Proteome of human postmortem cerebral cortex from unaffected donors (rows 1–374 of 5613)

This is cortical brain tissue taken after death from people without neurological disease. It served as a reference for surgically removed cortical tubers from patients with tuberous sclerosis complex. That disorder is caused by loss of TSC1 or TSC2, which normally restrain mTORC1 signalling. The tissue was frozen, powdered and lysed in urea before multiplexed isobaric-tag proteomics.

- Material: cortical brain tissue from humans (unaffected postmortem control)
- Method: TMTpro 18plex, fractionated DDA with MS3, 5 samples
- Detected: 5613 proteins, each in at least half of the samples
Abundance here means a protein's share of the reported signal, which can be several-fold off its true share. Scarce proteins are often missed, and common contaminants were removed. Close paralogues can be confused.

1. TUBA1B Tubulin alpha-1B chain: 3%
2. ACTB Actin, cytoplasmic 1: 2.3%
3. TUBB2B Tubulin beta-2B chain: 2%
4. HBB Hemoglobin subunit beta: 1.9%
5. GAPDH Glyceraldehyde-3-phosphate dehydrogenase: 1.6%
6. MBP Myelin basic protein: 1.4%
7. SPTAN1 Spectrin alpha chain, non-erythrocytic 1: 1.3%
8. HBA1 Hemoglobin subunit alpha: 1.2%
9. ALB Albumin: 1.1%
10. SPTBN1 Spectrin beta chain, non-erythrocytic 1: 0.91%
11. YWHAZ 14-3-3 protein zeta/delta: 0.9%
12. CKB Creatine kinase B-type: 0.89%
13. CNP 2',3'-cyclic-nucleotide 3'-phosphodiesterase: 0.81%
14. DPYSL2 Dihydropyrimidinase-related protein 2: 0.81%
15. BASP1 Brain acid soluble protein 1: 0.77%
16. TUBB4B Tubulin beta-4B chain: 0.71%
17. STXBP1 Syntaxin-binding protein 1: 0.69%
18. ENO1 Alpha-enolase: 0.69%
19. GFAP Glial fibrillary acidic protein: 0.68%
20. PKM Pyruvate kinase PKM: 0.54%
21. MAP2 Microtubule-associated protein 2: 0.54%
22. PLP1 Myelin proteolipid protein: 0.53%
23. CLTC Clathrin heavy chain 1: 0.51%
24. ATP1A2 Sodium/potassium-transporting ATPase subunit alpha-2: 0.5%
25. NEFM Neurofilament medium polypeptide: 0.49%
26. ALDOA Fructose-bisphosphate aldolase A: 0.49%
27. HSPA8 Heat shock cognate 71 kDa protein: 0.48%
28. CALM3/CALM2/CALM1 Calmodulin-3: 0.48%
29. GAP43 Neuromodulin: 0.46%
30. ATP5F1A ATP synthase F(1) complex subunit alpha, mitochondrial: 0.45%
31. RPS27A/UBB/UBC Ubiquitin-ribosomal protein eS31 fusion protein: 0.44%
32. PEBP1 Phosphatidylethanolamine-binding protein 1: 0.43%
33. SYN1 Synapsin-1: 0.42%
34. MAPT Microtubule-associated protein tau: 0.42%
35. ALDOC Fructose-bisphosphate aldolase C: 0.41%
36. MAP1B Microtubule-associated protein 1B: 0.41%
37. MDH1 Malate dehydrogenase, cytoplasmic: 0.41%
38. GNAO1 Guanine nucleotide-binding protein G(o) subunit alpha: 0.41%
39. CFL1 Cofilin-1: 0.39%
40. ATP1A3 Sodium/potassium-transporting ATPase subunit alpha-3: 0.37%
41. NEFL Neurofilament light polypeptide: 0.35%
42. ACTA2/ACTG2 Actin, aortic smooth muscle: 0.35%
43. HSP90AB1 Heat shock protein HSP 90-beta: 0.35%
44. ENO2 Gamma-enolase: 0.34%
45. ATP1A1 Sodium/potassium-transporting ATPase subunit alpha-1: 0.34%
46. DNM1 Dynamin-1: 0.33%
47. DYNC1H1 Cytoplasmic dynein 1 heavy chain 1: 0.33%
48. PGK1 Phosphoglycerate kinase 1: 0.33%
49. MDH2 Malate dehydrogenase, mitochondrial: 0.32%
50. TPI1 Triosephosphate isomerase: 0.32%
51. ATP5F1B ATP synthase F(1) complex subunit beta, mitochondrial: 0.32%
52. MAP1A Microtubule-associated protein 1A: 0.31%
53. LDHB L-lactate dehydrogenase B chain: 0.31%
54. PPIA Peptidyl-prolyl cis-trans isomerase A: 0.31%
55. TMSB4X Thymosin beta-4: 0.3%
56. PLEC Plectin: 0.3%
57. UCHL1 Ubiquitin carboxyl-terminal hydrolase isozyme L1: 0.3%
58. ATP1B1 Sodium/potassium-transporting ATPase subunit beta-1: 0.3%
59. SLC25A6 ADP/ATP translocase 3: 0.29%
60. ANK2 Ankyrin-2: 0.29%
61. YWHAE 14-3-3 protein epsilon: 0.28%
62. ACO2 Aconitate hydratase, mitochondrial: 0.28%
63. HSPA2 Heat shock-related 70 kDa protein 2: 0.28%
64. VDAC1 Non-selective voltage-gated ion channel VDAC1: 0.28%
65. NCAM1 Neural cell adhesion molecule 1: 0.26%
66. HK1 Hexokinase-1: 0.25%
67. YWHAG 14-3-3 protein gamma: 0.25%
68. HSPD1 60 kDa heat shock protein, mitochondrial: 0.25%
69. CAMK2B Calcium/calmodulin-dependent protein kinase type II subunit beta: 0.25%
70. SOD1 Superoxide dismutase [Cu-Zn]: 0.24%
71. GPI Glucose-6-phosphate isomerase: 0.23%
72. SYT1 Synaptotagmin-1: 0.23%
73. NSF Vesicle-fusing ATPase: 0.22%
74. STMN1 Stathmin: 0.22%
75. GLUD1 Glutamate dehydrogenase 1, mitochondrial: 0.21%
76. ANXA6 Annexin A6: 0.21%
77. AP2B1 AP-2 complex subunit beta: 0.21%
78. SEPTIN7 Septin-7: 0.21%
79. GOT2 Aspartate aminotransferase, mitochondrial: 0.21%
80. HSP90AA1 Heat shock protein HSP 90-alpha: 0.2%
81. TUBB4A Tubulin beta-4A chain: 0.2%
82. GDI1 Rab GDP dissociation inhibitor alpha: 0.2%
83. PACSIN1 Protein kinase C and casein kinase substrate in neurons protein 1: 0.2%
84. CNTN1 Contactin-1: 0.2%
85. STX1B Syntaxin-1B: 0.2%
86. GNB1 Guanine nucleotide-binding protein G(I)/G(S)/G(T) subunit beta-1: 0.2%
87. ATP2B1 Plasma membrane calcium-transporting ATPase 1: 0.19%
88. CRMP1 Dihydropyrimidinase-related protein 1: 0.18%
89. VSNL1 Visinin-like protein 1: 0.18%
90. SH3GL2 Endophilin-A1: 0.18%
91. PGAM1 Phosphoglycerate mutase 1: 0.18%
92. INA Alpha-internexin: 0.18%
93. PRDX2 Peroxiredoxin-2: 0.17%
94. CKMT1A Creatine kinase U-type, mitochondrial: 0.17%
95. SYP Synaptophysin: 0.17%
96. IDH2 Isocitrate dehydrogenase [NADP], mitochondrial: 0.17%
97. PPP3CA Protein phosphatase 3 catalytic subunit alpha: 0.17%
98. TUBB3 Tubulin beta-3 chain: 0.16%
99. SNCB Beta-synuclein: 0.16%
100. TPPP Tubulin polymerization-promoting protein: 0.16%
101. ACTN4 Alpha-actinin-4: 0.15%
102. EEF1A1P5/EEF1A1 Putative elongation factor 1-alpha-like 3: 0.15%
103. PRDX1 Peroxiredoxin-1: 0.15%
104. GLUL Glutamine synthetase: 0.15%
105. SYN2 Synapsin-2: 0.14%
106. MYH10 Myosin-10: 0.14%
107. SLC1A2 Excitatory amino acid transporter 2: 0.14%
108. HSPA9 Stress-70 protein, mitochondrial: 0.14%
109. CAMK2A Calcium/calmodulin-dependent protein kinase type II subunit alpha: 0.14%
110. SEPTIN11 Septin-11: 0.14%
111. SEPTIN5 Septin-5: 0.14%
112. MYO5A Unconventional myosin-Va: 0.14%
113. AP2A2 AP-2 complex subunit alpha-2: 0.14%
114. EPB41L3 Band 4.1-like protein 3: 0.13%
115. VIM Vimentin: 0.13%
116. MYH9 Myosin-9: 0.13%
117. NNT NAD(P) transhydrogenase, mitochondrial: 0.13%
118. H2BC4/H2BC12/H2BC14/… Histone H2B type 1-C/E/F/G/I: 0.13%
119. PPIB Peptidyl-prolyl cis-trans isomerase B: 0.13%
120. EEF1A2 Elongation factor 1-alpha 2: 0.13%
121. MAP6 Microtubule-associated protein 6: 0.12%
122. CLDN11 Claudin-11: 0.12%
123. ATP2B2 Plasma membrane calcium-transporting ATPase 2: 0.12%
124. SNAP25 Synaptosomal-associated protein 25: 0.12%
125. ATP2A2 Sarcoplasmic/endoplasmic reticulum calcium ATPase 2: 0.11%
126. TPM1 Tropomyosin alpha-1 chain: 0.11%
127. UBA1 Ubiquitin-like modifier-activating enzyme 1: 0.11%
128. HSPA4 Heat shock 70 kDa protein 4: 0.11%
129. DLG4 Disks large homolog 4: 0.11%
130. GOT1 Aspartate aminotransferase, cytoplasmic: 0.11%
131. OXCT1 Succinyl-CoA:3-ketoacid coenzyme A transferase 1, mitochondrial: 0.11%
132. PLCB1 1-phosphatidylinositol 4,5-bisphosphate phosphodiesterase beta-1: 0.11%
133. NDUFS1 NADH-ubiquinone oxidoreductase 75 kDa subunit, mitochondrial: 0.11%
134. RTN4 Reticulon-4: 0.11%
135. DPYSL5 Dihydropyrimidinase-related protein 5: 0.11%
136. FABP3 Fatty acid-binding protein, heart: 0.11%
137. TLN2 Talin-2: 0.11%
138. VDAC2 Non-selective voltage-gated ion channel VDAC2: 0.11%
139. ATP6V1A V-type proton ATPase catalytic subunit A: 0.11%
140. PARK7 Parkinson disease protein 7: 0.11%
141. STX1A Syntaxin-1A: 0.11%
142. ATP6V0A1 V-type proton ATPase 116 kDa subunit a 1: 0.11%
143. YWHAH 14-3-3 protein eta: 0.11%
144. FSCN1 Fascin: 0.11%
145. COL1A1 Collagen alpha-1(I) chain: 0.11%
146. IMMT MICOS complex subunit MIC60: 0.11%
147. CYCS Cytochrome c: 0.1%
148. TUFM Elongation factor Tu, mitochondrial: 0.1%
149. SIRPA Tyrosine-protein phosphatase non-receptor type substrate 1: 0.1%
150. TF Serotransferrin: 0.1%
151. BSN Protein bassoon: 0.1%
152. MARCKS Myristoylated alanine-rich C-kinase substrate: 0.1%
153. ATP6V1B2 V-type proton ATPase subunit B, brain isoform: 0.1%
154. PPP2R1A Serine/threonine-protein phosphatase 2A 65 kDa regulatory subunit A alpha isoform: 0.1%
155. SNCG Gamma-synuclein: 0.1%
156. COX5A Cytochrome c oxidase subunit 5A, mitochondrial: 0.098%
157. NAPB Beta-soluble NSF attachment protein: 0.098%
158. TNR Tenascin-R: 0.098%
159. VDAC3 Non-selective voltage-gated ion channel VDAC3: 0.097%
160. CD9 CD9 antigen: 0.097%
161. SNAP91 Clathrin coat assembly protein AP180: 0.097%
162. HSPA1B/HSPA1A Heat shock 70 kDa protein 1B: 0.096%
163. ARF1/ARF3 ADP-ribosylation factor 1: 0.095%
164. HBD Hemoglobin subunit delta: 0.094%
165. YWHAQ 14-3-3 protein theta: 0.094%
166. NRCAM Neuronal cell adhesion molecule: 0.092%
167. EPB41L1 Band 4.1-like protein 1: 0.092%
168. TUBB Tubulin beta chain: 0.092%
169. RAB3A Ras-related protein Rab-3A: 0.091%
170. PALM Paralemmin-1: 0.091%
171. HSPH1 Heat shock protein 105 kDa: 0.091%
172. ADD2 Beta-adducin: 0.091%
173. DPYSL3 Dihydropyrimidinase-related protein 3: 0.091%
174. PYGB Glycogen phosphorylase, brain form: 0.091%
175. UQCRC2 Cytochrome b-c1 complex subunit 2, mitochondrial: 0.091%
176. VCP Transitional endoplasmic reticulum ATPase: 0.091%
177. ACTN1 Alpha-actinin-1: 0.09%
178. CAP1 Adenylyl cyclase-associated protein 1: 0.09%
179. MACF1 Microtubule-actin cross-linking factor 1, isoforms 1/2/3/4/5: 0.09%
180. HSPA12A Heat shock 70 kDa protein 12A: 0.089%
181. SNCA Alpha-synuclein: 0.089%
182. LDHA L-lactate dehydrogenase A chain: 0.088%
183. SEPTIN3 Neuronal-specific septin-3: 0.088%
184. RAC1 Ras-related C3 botulinum toxin substrate 1: 0.087%
185. NCAM2 Neural cell adhesion molecule 2: 0.087%
186. GLS Glutaminase kidney isoform, mitochondrial: 0.086%
187. HSPA5 Endoplasmic reticulum chaperone BiP: 0.086%
188. L1CAM Neural cell adhesion molecule L1: 0.086%
189. SPTBN2 Spectrin beta chain, non-erythrocytic 2: 0.086%
190. CALR Calreticulin: 0.086%
191. HSP90B1 Endoplasmin: 0.085%
192. H2AX Histone H2AX: 0.085%
193. GDA Guanine deaminase: 0.085%
194. GNG2 Guanine nucleotide-binding protein G(I)/G(S)/G(O) subunit gamma-2: 0.084%
195. TKT Transketolase: 0.084%
196. FLNA Filamin-A: 0.084%
197. DCLK1 Serine/threonine-protein kinase DCLK1: 0.083%
198. AP2M1 AP-2 complex subunit mu: 0.083%
199. UQCRC1 Cytochrome b-c1 complex subunit 1, mitochondrial: 0.083%
200. CISD1 CDGSH iron-sulfur domain-containing protein 1: 0.083%
201. EEF2 Elongation factor 2: 0.083%
202. AHNAK Neuroblast differentiation-associated protein AHNAK: 0.082%
203. DLD Dihydrolipoyl dehydrogenase, mitochondrial: 0.082%
204. BIN1 Myc box-dependent-interacting protein 1: 0.082%
205. DDAH1 N(G),N(G)-dimethylarginine dimethylaminohydrolase 1: 0.081%
206. AMPH Amphiphysin: 0.081%
207. CANX Calnexin: 0.08%
208. PFKM ATP-dependent 6-phosphofructokinase, muscle type: 0.08%
209. NPEPPS Puromycin-sensitive aminopeptidase: 0.08%
210. NFASC Neurofascin: 0.08%
211. PSAP Prosaposin: 0.078%
212. DBI Acyl-CoA-binding protein: 0.078%
213. CORO1A Coronin-1A: 0.077%
214. OPA1 Dynamin-like GTPase OPA1, mitochondrial: 0.077%
215. ATP5PO ATP synthase peripheral stalk subunit OSCP, mitochondrial: 0.077%
216. CAND1 Cullin-associated NEDD8-dissociated protein 1: 0.077%
217. CS Citrate synthase, mitochondrial: 0.076%
218. ATP6V1E1 V-type proton ATPase subunit E 1: 0.076%
219. CBR1 Carbonyl reductase [NADPH] 1: 0.076%
220. DPP6 A-type potassium channel modulatory protein DPP6: 0.076%
221. YWHAB 14-3-3 protein beta/alpha: 0.076%
222. COX4I1 Cytochrome c oxidase subunit 4 isoform 1, mitochondrial: 0.076%
223. COX6C Cytochrome c oxidase subunit 6C: 0.076%
224. STIP1 Stress-induced-phosphoprotein 1: 0.076%
225. PCMT1 Protein-L-isoaspartate(D-aspartate) O-methyltransferase: 0.075%
226. SLC1A3 Excitatory amino acid transporter 1: 0.075%
227. SCRN1 Secernin-1: 0.075%
228. GSN Gelsolin: 0.075%
229. RTN1 Reticulon-1: 0.075%
230. H4C1 Histone H4: 0.075%
231. ALDH6A1 Methylmalonate-semialdehyde/malonate-semialdehyde dehydrogenase [acylating], mitochondrial: 0.074%
232. ARHGDIA Rho GDP-dissociation inhibitor 1: 0.074%
233. ATP5F1C ATP synthase F(1) complex subunit gamma, mitochondrial: 0.074%
234. PPP3R1 Calcineurin subunit B type 1: 0.074%
235. IGHG1 Immunoglobulin heavy constant gamma 1: 0.074%
236. NME2/NME2P1 Nucleoside diphosphate kinase B: 0.074%
237. SLC25A3 Solute carrier family 25 member 3: 0.074%
238. EPB41L2 Band 4.1-like protein 2: 0.073%
239. ATP6V1C1 V-type proton ATPase subunit C 1: 0.073%
240. IDH3A Isocitrate dehydrogenase [NAD] subunit alpha, mitochondrial: 0.072%
241. CCT8 T-complex protein 1 subunit theta: 0.072%
242. CRYM Ketimine reductase mu-crystallin: 0.072%
243. AP2A1 AP-2 complex subunit alpha-1: 0.071%
244. FTH1 Ferritin heavy chain: 0.071%
245. CLTA Clathrin light chain A: 0.071%
246. CD47 Leukocyte surface antigen CD47: 0.071%
247. AKAP12 A-kinase anchor protein 12: 0.07%
248. A2M Alpha-2-macroglobulin: 0.07%
249. UQCRB Cytochrome b-c1 complex subunit 7: 0.069%
250. HNRNPA2B1 Heterogeneous nuclear ribonucleoproteins A2/B1: 0.069%
251. DNM1L Dynamin-1-like protein: 0.069%
252. ACOT7 Cytosolic acyl coenzyme A thioester hydrolase: 0.069%
253. PDHA1 Pyruvate dehydrogenase E1 component subunit alpha, somatic form, mitochondrial: 0.068%
254. TUBA4A Tubulin alpha-4A chain: 0.068%
255. H3-3A Histone H3.3: 0.068%
256. FH Fumarate hydratase, mitochondrial: 0.068%
257. CCT5 T-complex protein 1 subunit epsilon: 0.068%
258. HSPE1 10 kDa heat shock protein, mitochondrial: 0.067%
259. PSD3 PH and SEC7 domain-containing protein 3: 0.067%
260. CAP2 Adenylyl cyclase-associated protein 2: 0.067%
261. OXR1 Oxidation resistance protein 1: 0.067%
262. ALDH2 Aldehyde dehydrogenase, mitochondrial: 0.067%
263. MSN Moesin: 0.066%
264. RHOA Transforming protein RhoA: 0.065%
265. PDHB Pyruvate dehydrogenase E1 component subunit beta, mitochondrial: 0.065%
266. HADHA Trifunctional enzyme subunit alpha, mitochondrial: 0.065%
267. SYNJ1 Synaptojanin-1: 0.065%
268. CNDP2 Cytosolic non-specific dipeptidase: 0.065%
269. HNRNPU Heterogeneous nuclear ribonucleoprotein U: 0.065%
270. SUCLA2 Succinate--CoA ligase [ADP-forming] subunit beta, mitochondrial: 0.064%
271. SYNE1 Nesprin-1: 0.064%
272. PDIA3 Protein disulfide-isomerase A3: 0.064%
273. ALDH5A1 Succinate-semialdehyde dehydrogenase, mitochondrial: 0.064%
274. PCLO Protein piccolo: 0.064%
275. LRPPRC Leucine-rich PPR motif-containing protein, mitochondrial: 0.064%
276. COX5B Cytochrome c oxidase subunit 5B, mitochondrial: 0.063%
277. ECHS1 Enoyl-CoA hydratase, mitochondrial: 0.063%
278. VCAN Versican core protein: 0.063%
279. CRYAB Alpha-crystallin B chain: 0.063%
280. AARS1 Alanine--tRNA ligase, cytoplasmic: 0.063%
281. C3 Complement C3: 0.062%
282. TMOD2 Tropomodulin-2: 0.062%
283. PRDX6 Peroxiredoxin-6: 0.062%
284. AHCYL1 S-adenosylhomocysteine hydrolase-like protein 1: 0.062%
285. NDUFV1 NADH dehydrogenase [ubiquinone] flavoprotein 1, mitochondrial: 0.061%
286. RTN3 Reticulon-3: 0.061%
287. NCKAP1 Nck-associated protein 1: 0.061%
288. RAB1B/RAB1C Ras-related protein Rab-1B: 0.061%
289. APOA1 Apolipoprotein A-I: 0.06%
290. MAP4 Microtubule-associated protein 4: 0.06%
291. RUFY3 Protein RUFY3: 0.06%
292. SLC25A5 ADP/ATP translocase 2: 0.06%
293. LASP1 LIM and SH3 domain protein 1: 0.06%
294. MAP2K1 Dual specificity mitogen-activated protein kinase kinase 1: 0.06%
295. S100B Protein S100-B: 0.06%
296. DMXL2 DmX-like protein 2: 0.06%
297. CACNA2D1 Voltage-dependent calcium channel subunit alpha-2/delta-1: 0.059%
298. QDPR Dihydropteridine reductase: 0.058%
299. CCT3 T-complex protein 1 subunit gamma: 0.058%
300. ATP5PD ATP synthase peripheral stalk subunit d, mitochondrial: 0.058%
301. ATP5PB ATP synthase peripheral stalk subunit b, mitochondrial: 0.058%
302. CYFIP2 Cytoplasmic FMR1-interacting protein 2: 0.058%
303. PTPRZ1 Receptor-type tyrosine-protein phosphatase zeta: 0.058%
304. KIF5C Kinesin heavy chain isoform 5C: 0.058%
305. DSTN Destrin: 0.057%
306. ATP6V0D1 V-type proton ATPase subunit d 1: 0.057%
307. PRDX5 Peroxiredoxin-5, mitochondrial: 0.057%
308. CDC42 Cell division control protein 42 homolog: 0.057%
309. PRKCA Protein kinase C alpha type: 0.057%
310. RPH3A Rabphilin-3A: 0.057%
311. GPRIN1 G protein-regulated inducer of neurite outgrowth 1: 0.056%
312. SKP1 S-phase kinase-associated protein 1: 0.056%
313. ATP2B4 Plasma membrane calcium-transporting ATPase 4: 0.056%
314. CTNNA2 Catenin alpha-2: 0.056%
315. TUBA1C Tubulin alpha-1C chain: 0.056%
316. MAPRE2 Microtubule-associated protein RP/EB family member 2: 0.055%
317. ADD1 Alpha-adducin: 0.055%
318. DNAJC5 DnaJ homolog subfamily C member 5: 0.055%
319. CCT2 T-complex protein 1 subunit beta: 0.055%
320. CA2 Carbonic anhydrase 2: 0.055%
321. CCT4 T-complex protein 1 subunit delta: 0.055%
322. PFN1 Profilin-1: 0.054%
323. VAMP2 Vesicle-associated membrane protein 2: 0.054%
324. CKAP5 Cytoskeleton-associated protein 5: 0.054%
325. SYNGAP1 Ras/Rap GTPase-activating protein SynGAP: 0.054%
326. GSTP1 Glutathione S-transferase P: 0.054%
327. TAGLN3 Transgelin-3: 0.053%
328. VAPA Vesicle-associated membrane protein-associated protein A: 0.053%
329. NEFH Neurofilament heavy polypeptide: 0.053%
330. MYH11 Myosin-11: 0.053%
331. SDHA Succinate dehydrogenase [ubiquinone] flavoprotein subunit, mitochondrial: 0.053%
332. SEPTIN8 Septin-8: 0.053%
333. PFKP ATP-dependent 6-phosphofructokinase, platelet type: 0.053%
334. CTSD Cathepsin D: 0.053%
335. DLST Dihydrolipoyllysine-residue succinyltransferase component of 2-oxoglutarate dehydrogenase complex, mitochondrial: 0.053%
336. BCAN Brevican core protein: 0.052%
337. SV2A Synaptic vesicle glycoprotein 2A: 0.052%
338. NDRG2 Protein NDRG2: 0.052%
339. ROCK2 Rho-associated protein kinase 2: 0.052%
340. UQCRFS1/UQCRFS1P1 Cytochrome b-c1 complex subunit Rieske, mitochondrial: 0.052%
341. GNAI2 Guanine nucleotide-binding protein G(i) subunit alpha-2: 0.052%
342. GPM6A Neuronal membrane glycoprotein M6-a: 0.052%
343. FASN Fatty acid synthase: 0.052%
344. PHB2 Prohibitin-2: 0.052%
345. VCL Vinculin: 0.051%
346. CCT6A T-complex protein 1 subunit zeta: 0.051%
347. MAPK1 Mitogen-activated protein kinase 1: 0.051%
348. NCDN Neurochondrin: 0.051%
349. GPD2 Glycerol-3-phosphate dehydrogenase, mitochondrial: 0.05%
350. NIPSNAP1 Protein NipSnap homolog 1: 0.05%
351. PGM1 Phosphoglucomutase-1: 0.05%
352. PRKAR2B cAMP-dependent protein kinase type II-beta regulatory subunit: 0.05%
353. NCL Nucleolin: 0.05%
354. EEF1G Elongation factor 1-gamma: 0.05%
355. SUCLG1 Succinate--CoA ligase [ADP/GDP-forming] subunit alpha, mitochondrial: 0.05%
356. PFN2 Profilin-2: 0.05%
357. AKR1B1 Aldo-keto reductase family 1 member B1: 0.05%
358. HNRNPC Heterogeneous nuclear ribonucleoproteins C1/C2: 0.05%
359. ANXA5 Annexin A5: 0.049%
360. CADPS Calcium-dependent secretion activator 1: 0.049%
361. CSRP1 Cysteine and glycine-rich protein 1: 0.049%
362. PHB1 Prohibitin 1: 0.049%
363. SLC8A2 Sodium/calcium exchanger 2: 0.049%
364. GDI2 Rab GDP dissociation inhibitor beta: 0.049%
365. TXN Thioredoxin: 0.048%
366. LGALS1 Galectin-1: 0.048%
367. SLC25A12 Electrogenic aspartate/glutamate antiporter SLC25A12, mitochondrial: 0.048%
368. DPYSL4 Dihydropyrimidinase-related protein 4: 0.048%
369. LANCL1 Glutathione S-transferase LANCL1: 0.048%
370. ACTN2 Alpha-actinin-2: 0.048%
371. NCAN Neurocan core protein: 0.048%
372. CAPZA2 F-actin-capping protein subunit alpha-2: 0.048%
373. HNRNPK Heterogeneous nuclear ribonucleoprotein K: 0.047%
374. ST13/ST13P5/ST13P4 Hsc70-interacting protein: 0.047%

Cytoskeletal and glycolytic proteins such as tubulins, actin, GAPDH and enolase lead the list. Alongside them sit myelin proteins (MBP, PLP1, CNP), the astrocyte marker GFAP and neuronal proteins including synapsin-1, tau, neurofilaments and GAP43, so neurons, oligodendrocytes and astrocytes are all represented. Haemoglobin chains and albumin rank highly because the tissue contains blood, and smooth-muscle actin likely comes from vessel walls. Values are each protein's share of the total measured signal, not absolute amounts.